PE 14:0_18:2

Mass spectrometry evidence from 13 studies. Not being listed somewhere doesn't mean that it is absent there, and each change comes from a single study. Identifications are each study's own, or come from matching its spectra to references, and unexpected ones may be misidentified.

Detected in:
• liver (Mus musculus) — 3 studies
• bulb (Allium sativum) — 1 study
• head (Drosophila melanogaster) — 1 study
• fruit (Fragaria x ananassa) — 1 study
• subcutaneous adipose tissue (Homo sapiens) — 1 study
• visceral adipose tissue (Homo sapiens) — 1 study
• MCF-7 cells (Homo sapiens) — 1 study
• T-47D cells (Homo sapiens) — 1 study
• A549 cells (Homo sapiens) — 1 study
• leaf (Lactuca sativa) — 1 study
• fruit (Malus domestica) — 1 study
• brown adipose tissue (Mus musculus) — 1 study
• feces (Mus musculus) — 1 study
• skeletal muscle (Mus musculus) — 1 study
• bone marrow-derived macrophages (Mus musculus) — 1 study
• embryonic fibroblasts (Mus musculus) — 1 study
• spleen (Myotis lucifugus) — 1 study
• spleen (Myotis lucifugus with Pseudogymnoascus destructans) — 1 study
• white adipose tissue (Myotis lucifugus) — 1 study
• leaf (Ocimum basilicum) — 1 study
• fruit (Solanum lycopersicum) — 1 study

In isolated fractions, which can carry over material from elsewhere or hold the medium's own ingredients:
• skeletal muscle, mitochondria (Mus musculus) — 1 study

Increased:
• TLR2 ligand (48 h) vs untreated — bone marrow-derived macrophages from male C57BL/6J mice — quantified only in TLR2 (n=4)
• TLR7 ligand (48 h) vs untreated — bone marrow-derived macrophages from male C57BL/6J mice — quantified only in TLR7 (n=4)
• TLR9 ligand (48 h) vs untreated — bone marrow-derived macrophages from male C57BL/6J mice — quantified only in TLR9 (n=4)
• TLR7 ligand (48 h) vs no ligand, both preloaded with acetylated LDL — bone marrow-derived macrophages from male C57BL/6J mice — 1.9x (n=4)
• TLR9 ligand (48 h) vs no ligand, both preloaded with acetylated LDL — bone marrow-derived macrophages from male C57BL/6J mice — 2x (n=4)
• TLR2 ligand (24 h) vs untreated — bone marrow-derived macrophages differentiated in culture from C57BL/6J mice — 1.7x (n=4)
• TLR7 ligand (24 h) vs untreated — bone marrow-derived macrophages differentiated in culture from C57BL/6J mice — 2.5x (n=4)
• TLR9 ligand (24 h) vs untreated — bone marrow-derived macrophages differentiated in culture from C57BL/6J mice — 2.3x (n=4)
• TLR2 ligand (48 h) vs untreated — bone marrow-derived macrophages differentiated in culture from C57BL/6J mice — 4.5x (n=4); this study has 3 more such comparisons
• TLR2 ligand (48 h) vs untreated — bone marrow-derived macrophages from C57BL/6J mice — quantified only in WT TLR2 (n=4)
• TLR9 ligand (48 h) vs untreated — bone marrow-derived macrophages from C57BL/6J mice — quantified only in WT TLR9 (n=4)
• TLR4 ligand vs untreated — bone marrow-derived macrophages from C57BL/6J mice, wild-type — quantified only in TLR4 (n=4)
• Fads2 knockout vs wild type — brown adipose tissue of 8-10 week old male C57BL/6J mice — 2.7x (n=3)
• ethanol binge (5 g/kg, 9 h) vs saline, fat-1 mice on a high-fat diet — liver of female fat-1 transgenic mice fed a high-fat diet — 4.3x (n=7)
• Fads2 knockout vs wild type — skeletal muscle of 8-10 week old male C57BL/6J mice — 1.8x (n=3)
• palbociclib (200 nM, 7 days) vs DMSO — human T-47D breast cancer cells — 1.6x (n=4)
• giredestrant plus palbociclib (7 days) vs DMSO — human T-47D breast cancer cells — 1.6x (n=4)